Title: Zea mays CCT-theta (K7UCH1)

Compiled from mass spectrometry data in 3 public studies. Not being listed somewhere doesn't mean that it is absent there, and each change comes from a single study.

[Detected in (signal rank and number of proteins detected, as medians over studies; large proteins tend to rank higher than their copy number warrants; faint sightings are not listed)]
* root [#450 of 1000 (3 studies, 240 to 520)]
* leaf [#770 of 1500 (1 study)]

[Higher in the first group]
* PEG osmotic stress vs control in sensitive line — leaves of popcorn maize seedlings of the osmotic-sensitive inbred line 1877-3 — 1.7× (n=3)